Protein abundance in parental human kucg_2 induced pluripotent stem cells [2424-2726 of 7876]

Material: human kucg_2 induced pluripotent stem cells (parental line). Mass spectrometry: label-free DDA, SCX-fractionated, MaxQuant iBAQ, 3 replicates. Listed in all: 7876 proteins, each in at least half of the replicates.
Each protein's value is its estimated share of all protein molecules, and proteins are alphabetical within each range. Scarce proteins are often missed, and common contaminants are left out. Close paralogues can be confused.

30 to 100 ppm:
AAR2 (Protein AAR2 homolog); ACBD3 (Golgi resident protein GCP60); ADNP (Activity-dependent neuroprotector homeobox protein); AGFG1 (Arf-GAP domain and FG repeat-containing protein 1); AGO2 (Protein argonaute-2); AGPAT1 (1-acyl-sn-glycerol-3-phosphate acyltransferase alpha); AGPAT4 (1-acyl-sn-glycerol-3-phosphate acyltransferase delta); AP1S1 (AP-1 complex subunit sigma-1A); AP1S2 (AP-1 complex subunit sigma-2); ARID3A (AT-rich interactive domain-containing protein 3A); ATP6V1H (V-type proton ATPase subunit H); BCAT2 (Branched-chain-amino-acid aminotransferase, mitochondrial); BIN3 (Bridging integrator 3); BOD1 (Biorientation of chromosomes in cell division protein 1); C6orf120 (UPF0669 protein C6orf120).
CASP8 (Caspase-8); CD99 (CD99 antigen); CELF2 (CUGBP Elav-like family member 2); CENPVL2/CENPVL3/CENPVL1 (Centromere protein V-like protein 2); CERS2 (Ceramide synthase 2); CFAP298 (Cilia- and flagella-associated protein 298); CHCHD2/CHCHD2P9 (Coiled-coil-helix-coiled-coil-helix domain-containing protein 2); CMC2 (COX assembly mitochondrial protein 2 homolog); CORO1A (Coronin-1A); CPOX (Oxygen-dependent coproporphyrinogen-III oxidase, mitochondrial); CRELD2 (Protein disulfide isomerase CRELD2); CTPS2 (CTP synthase 2); CUL2 (Cullin-2); CYB5R2 (NADH-cytochrome b5 reductase 2); DBT (Lipoamide acyltransferase component of branched-chain alpha-keto acid dehydrogenase complex, mitochondrial).
DCTN1 (Dynactin subunit 1); DHPS (Deoxyhypusine synthase); EIF4E2 (Eukaryotic translation initiation factor 4E type 2); ERBB2 (Receptor tyrosine-protein kinase erbB-2); ERGIC1 (Endoplasmic reticulum-Golgi intermediate compartment protein 1); ESRP1 (Epithelial splicing regulatory protein 1); EXOSC5 (Exosome complex component RRP46); FTO (Alpha-ketoglutarate-dependent dioxygenase FTO); GABPA (GA-binding protein alpha chain); GADD45GIP1 (Large ribosomal subunit protein mL64); GEMIN6 (Gem-associated protein 6); GMPPB (Mannose-1-phosphate guanylyltransferase catalytic subunit beta); GNA13 (Guanine nucleotide-binding protein subunit alpha-13); GNAQ (Guanine nucleotide-binding protein G(q) subunit alpha); GPN1 (GPN-loop GTPase 1).
GTF2A1 (Transcription initiation factor IIA subunit 1); HACL1 (2-hydroxyacyl-CoA lyase 1); HDHD2 (Haloacid dehalogenase-like hydrolase domain-containing protein 2); HP1BP3 (Heterochromatin protein 1-binding protein 3); IFT27 (Intraflagellar transport protein 27 homolog); ILVBL (2-hydroxyacyl-CoA lyase 2); IMPA1 (Inositol monophosphatase 1); IREB2 (Iron-responsive element-binding protein 2); IRF2BPL (Probable E3 ubiquitin-protein ligase IRF2BPL); ITGAV (Integrin alpha-V); IWS1 (Protein IWS1 homolog); JAGN1 (Protein jagunal homolog 1); KIF1A (Kinesin-like protein KIF1A); L1RE1 (LINE-1 retrotransposable element ORF1 protein); LAMC1 (Laminin subunit gamma-1).
LARP4 (La-related protein 4); LGALS3BP (Galectin-3-binding protein); LGMN (Legumain); M6PR (Cation-dependent mannose-6-phosphate receptor); MAP4K4 (non-specific serine/threonine protein kinase); MAP7 (Ensconsin); MAZ (Myc-associated zinc finger protein); MCU (Calcium uniporter protein, mitochondrial); MEMO1 (Protein MEMO1); METTL3 (N(6)-adenosine-methyltransferase catalytic subunit METTL3); MKI67 (Proliferation marker protein Ki-67); MLF2 (Myeloid leukemia factor 2); MRPL3 (Large ribosomal subunit protein uL3m); MRPS14 (Small ribosomal subunit protein uS14m); MRPS18B (Small ribosomal subunit protein mS40).
MRPS28 (Small ribosomal subunit protein bS1m); MTX1 (Metaxin-1); NAGK (N-acetyl-D-glucosamine kinase); NCDN (Neurochondrin); NCSTN (Nicastrin); NDC1 (Nucleoporin NDC1); NDRG3 (Protein NDRG3); NDUFB7 (NADH dehydrogenase [ubiquinone] 1 beta subcomplex subunit 7); NDUFC1 (NADH dehydrogenase [ubiquinone] 1 subunit C1, mitochondrial); NDUFS4 (NADH dehydrogenase [ubiquinone] iron-sulfur protein 4, mitochondrial); NELFA (Negative elongation factor A); NIT1 (Deaminated glutathione amidase); NIT2 (Omega-amidase NIT2); NLE1 (Notchless protein homolog 1); NME4 (Nucleoside diphosphate kinase, mitochondrial).
NOP9 (Nucleolar protein 9); NSF (Vesicle-fusing ATPase); NUDCD3 (NudC domain-containing protein 3); NUP153 (Nuclear pore complex protein Nup153); OXA1L (Mitochondrial inner membrane protein OXA1L); P4HA1 (Prolyl 4-hydroxylase subunit alpha-1); PDPR (Pyruvate dehydrogenase phosphatase regulatory subunit, mitochondrial); PELO (Protein pelota homolog); PGM2 (Phosphopentomutase); PIMREG (Protein PIMREG); PLRG1 (Pleiotropic regulator 1); POLR2A (DNA-directed RNA polymerase II subunit RPB1); POLR2F (DNA-directed RNA polymerases I, II, and III subunit RPABC2); PPHLN1 (Periphilin-1); PPP1R14A (Protein phosphatase 1 regulatory subunit 14A).
PPP3CA (Protein phosphatase 3 catalytic subunit alpha); PRMT3 (Protein arginine N-methyltransferase 3); PTGR1 (Prostaglandin reductase 1); RBM23 (Probable RNA-binding protein 23); RBM27 (RNA-binding protein 27); RHOT2 (Mitochondrial Rho GTPase 2); RIC8A (Chaperone Ric-8A); RIF1 (Telomere-associated protein RIF1); RPP14 (Ribonuclease P protein subunit p14); RPS6KA1 (Ribosomal protein S6 kinase alpha-1); RSBN1L (Lysine-specific demethylase RSBN1L); RSRC2 (Arginine/serine-rich coiled-coil protein 2); RTF1 (RNA polymerase-associated protein RTF1 homolog); SCAF8 (SR-related and CTD-associated factor 8); SEC24D (Protein transport protein Sec24D).
SEC62 (Translocation protein SEC62); SELENOW (Selenoprotein W); SFRP2 (Secreted frizzled-related protein 2); SIN3A (Paired amphipathic helix protein Sin3a); SMARCAD1 (SWI/SNF-related matrix-associated actin-dependent regulator of chromatin subfamily A containing DEAD/H box 1); SMARCD2 (SWI/SNF-related matrix-associated actin-dependent regulator of chromatin subfamily D member 2); SP1 (Transcription factor Sp1); SPINT2 (Kunitz-type protease inhibitor 2); SPRYD4 (SPRY domain-containing protein 4); SRRM1 (Serine/arginine repetitive matrix protein 1); SSBP3 (Single-stranded DNA-binding protein 3); SWAP70 (Switch-associated protein 70); SYF2 (Pre-mRNA-splicing factor SYF2); TBL3 (Transducin beta-like protein 3); TCEAL3 (Transcription elongation factor A protein-like 3).
THOC2 (THO complex subunit 2); TMA16 (Translation machinery-associated protein 16); TMEM214 (Transmembrane protein 214); TP53BP1 (TP53-binding protein 1); TRMT1 (tRNA (guanine(26)-N(2))-dimethyltransferase); TTYH3 (Protein tweety homolog 3); TUBG1/TUBG2 (Tubulin gamma-1 chain); UBE2T (Ubiquitin-conjugating enzyme E2 T); UQCC2 (Ubiquinol-cytochrome c reductase complex assembly factor 2); UTP20 (Small subunit processome component 20 homolog); VPS52 (Vacuolar protein sorting-associated protein 52 homolog); XRCC1 (DNA repair protein XRCC1); YARS2 (Tyrosine--tRNA ligase, mitochondrial); ZNF428 (Zinc finger protein 428); ZNF93 (Zinc finger protein 93).
ZPR1 (Zinc finger protein ZPR1).

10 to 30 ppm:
ACADVL (Very long-chain specific acyl-CoA dehydrogenase, mitochondrial); AFG2A (ATPase family gene 2 protein homolog A); ANAPC7 (Anaphase-promoting complex subunit 7); APOO (MICOS complex subunit MIC26); ARFIP2 (Arfaptin-2); ARID1A (AT-rich interactive domain-containing protein 1A); ARMCX1 (Armadillo repeat-containing X-linked protein 1); ASH2L (Set1/Ash2 histone methyltransferase complex subunit ASH2); ATL3 (Atlastin-3); BBC3 (Bcl-2-binding component 3, isoforms 1/2); BCKDHA (2-oxoisovalerate dehydrogenase subunit alpha, mitochondrial); BCKDHB (2-oxoisovalerate dehydrogenase subunit beta, mitochondrial); BET1 (BET1 homolog); BPNT1 (3'(2'),5'-bisphosphate nucleotidase 1); BUB1B (Mitotic checkpoint serine/threonine-protein kinase BUB1 beta); C8orf33 (UPF0488 protein C8orf33); C9orf78 (Splicing factor C9orf78); CA14 (Carbonic anhydrase 14); CCDC12 (Coiled-coil domain-containing protein 12); CD320 (CD320 antigen); CDC42SE2 (CDC42 small effector protein 2).
CDCA8 (Borealin); CDK12 (Cyclin-dependent kinase 12); CDK2 (Cyclin-dependent kinase 2); CDK5 (Cyclin-dependent kinase 5); CEBPG (CCAAT/enhancer-binding protein gamma); CENPH (Centromere protein H); CIAO2B (Cytosolic iron-sulfur assembly component 2B); CMAS (N-acylneuraminate cytidylyltransferase); CMC1 (COX assembly mitochondrial protein homolog); COA7 (Cytochrome c oxidase assembly factor 7); COASY (Bifunctional coenzyme A synthase); COLGALT1 (Procollagen galactosyltransferase 1); COX6A1 (Cytochrome c oxidase subunit 6A1, mitochondrial); CTSZ (Cathepsin Z); CYB5R1 (NADH-cytochrome b5 reductase 1); DCXR (L-xylulose reductase); DDI2 (Protein DDI1 homolog 2); DDRGK1 (DDRGK domain-containing protein 1); DHODH (Dihydroorotate dehydrogenase (quinone), mitochondrial); DHX29 (ATP-dependent RNA helicase DHX29); DMAC1 (Distal membrane-arm assembly complex protein 1).
DUSP23 (Dual specificity protein phosphatase 23); DYNC1LI2 (Cytoplasmic dynein 1 light intermediate chain 2); ECD (Protein ecdysoneless homolog); EDC3 (Enhancer of mRNA-decapping protein 3); EFL1 (Elongation factor-like GTPase 1); EI24 (Etoposide-induced protein 2.4 homolog); ELP1 (Elongator complex protein 1); ELP2 (Elongator complex protein 2); EMC3 (ER membrane protein complex subunit 3); EMC4 (ER membrane protein complex subunit 4); EMC7 (Endoplasmic reticulum membrane protein complex subunit 7); FADD (FAS-associated death domain protein); FADS1 (Acyl-CoA (8-3)-desaturase); FAM118B (Protein FAM118B); FANCI (Fanconi anemia group I protein); FBXO22 (F-box only protein 22); FHL3 (Four and a half LIM domains protein 3); FUNDC2 (FUN14 domain-containing protein 2); GIGYF2 (GRB10-interacting GYF protein 2); GNS (N-acetylglucosamine-6-sulfatase); GRN (Progranulin).
GSS (Glutathione synthetase); GTF2A2 (Transcription initiation factor IIA subunit 2); GTF3C2 (General transcription factor 3C polypeptide 2); GTF3C4 (General transcription factor 3C polypeptide 4); HPF1 (Histone PARylation factor 1); HSD17B7 (3-keto-steroid reductase/17-beta-hydroxysteroid dehydrogenase 7); IARS2 (Isoleucine--tRNA ligase, mitochondrial); IGBP1 (Immunoglobulin-binding protein 1); ITGB5 (Integrin beta-5); IVNS1ABP (Influenza virus NS1A-binding protein); KIF22 (Kinesin-like protein KIF22); KPNA1 (Importin subunit alpha-5); LAD1 (Ladinin-1); LARS2 (Leucine--tRNA ligase, mitochondrial); LLGL1 (Lethal(2) giant larvae protein homolog 1); LPP (Lipoma-preferred partner); LRBA (Lipopolysaccharide-responsive and beige-like anchor protein); LUZP1 (Leucine zipper protein 1); LYN (Tyrosine-protein kinase Lyn); LYRM7 (Complex III assembly factor LYRM7); MAP1S (Microtubule-associated protein 1S).
MAP2K6 (Dual specificity mitogen-activated protein kinase kinase 6); MED20 (Mediator of RNA polymerase II transcription subunit 20); METTL5 (rRNA N(6)-adenosine-methyltransferase METTL5); MFSD10 (Major facilitator superfamily domain-containing protein 10); MICOS10 (MICOS complex subunit MIC10); MIPEP (Mitochondrial intermediate peptidase); MRPL53 (Large ribosomal subunit protein mL53); MRPL57 (Large ribosomal subunit protein mL63); MRPS15 (Small ribosomal subunit protein uS15m); MRPS21 (Small ribosomal subunit protein bS21m); MRPS30 (Large ribosomal subunit protein mL65); MTNAP1 (Mitochondrial nucleoid-associated protein 1); MYO1C (Unconventional myosin-Ic); NELFB (Negative elongation factor B); NIBAN2 (Protein Niban 2); NMD3 (60S ribosomal export protein NMD3); NOL6 (Nucleolar protein 6); NOP14 (Nucleolar protein 14); NT5C2 (Cytosolic purine 5'-nucleotidase); NUDT16L1 (Tudor-interacting repair regulator protein); OSBP (Oxysterol-binding protein 1).
OSTF1 (Osteoclast-stimulating factor 1); OVCA2 (Esterase OVCA2); PARD6B (Partitioning defective 6 homolog beta); PDLIM7 (PDZ and LIM domain protein 7); PDS5B (Sister chromatid cohesion protein PDS5 homolog B); POGZ (Pogo transposable element with ZNF domain); POLR3G (DNA-directed RNA polymerase III subunit RPC7); POP4 (Ribonuclease P protein subunit p29); PPDPF (Pancreatic progenitor cell differentiation and proliferation factor); PRPF18 (Pre-mRNA-splicing factor 18); PRPS2 (Ribose-phosphate pyrophosphokinase 2); RAB3D (Ras-related protein Rab-3D); RAB5B (Ras-related protein Rab-5B); RBIS (Ribosomal biogenesis factor); RDH13 (Retinol dehydrogenase 13); RNF126 (E3 ubiquitin-protein ligase RNF126); RPP25L (Ribonuclease P protein subunit p25-like protein); SCAMP1 (Secretory carrier-associated membrane protein 1); SCCPDH (Saccharopine dehydrogenase-like oxidoreductase); SDF2 (Stromal cell-derived factor 2); SENP3 (Sentrin-specific protease 3).
SERPINB6 (Serpin B6); SH3BGRL2 (SH3 domain-binding glutamic acid-rich-like protein 2); SHROOM1 (Protein Shroom1); SLAIN1 (SLAIN motif-containing protein 1); SLC5A6 (Sodium-dependent multivitamin transporter); SMIM11 (Small integral membrane protein 11); SMYD5 (Protein-lysine N-trimethyltransferase SMYD5); SPAG9 (C-Jun-amino-terminal kinase-interacting protein 4); SPC24 (Kinetochore protein Spc24); SPOUT1 (28S rRNA (uridine-N(3))-methyltransferase); STRN4 (Striatin-4); SURF6 (Surfeit locus protein 6); SYMPK (Symplekin); TIPRL (TIP41-like protein); TM9SF4 (Transmembrane 9 superfamily member 4); TPRKB (EKC/KEOPS complex subunit TPRKB); TRAPPC4 (Trafficking protein particle complex subunit 4); TSG101 (Tumor susceptibility gene 101 protein); TTC4 (Tetratricopeptide repeat protein 4); UBE2E1 (Ubiquitin-conjugating enzyme E2 E1); UBXN4 (UBX domain-containing protein 4).
UHRF1 (E3 ubiquitin-protein ligase UHRF1); UNC119B (Protein unc-119 homolog B); VTI1B (Vesicle transport through interaction with t-SNAREs homolog 1B); YME1L1 (ATP-dependent zinc metalloprotease YME1L1); ZFR (Zinc finger RNA-binding protein).